**nfuA – Fe/S biogenesis protein NfuA, Proteus mirabilis**

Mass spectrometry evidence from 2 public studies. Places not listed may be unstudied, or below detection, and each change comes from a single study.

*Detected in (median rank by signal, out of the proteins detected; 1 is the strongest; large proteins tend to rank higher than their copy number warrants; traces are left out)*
biofilm (Proteus mirabilis with Escherichia coli with Enterococcus faecalis)	no. 450 of 5700 (1 study)
biofilm (Proteus mirabilis with Escherichia coli)	no. 470 of 5300 (1 study)
biofilm (Proteus mirabilis with Enterococcus faecalis)	no. 510 of 5000 (1 study)
cultured cells	no. 580 of 1700 (1 study)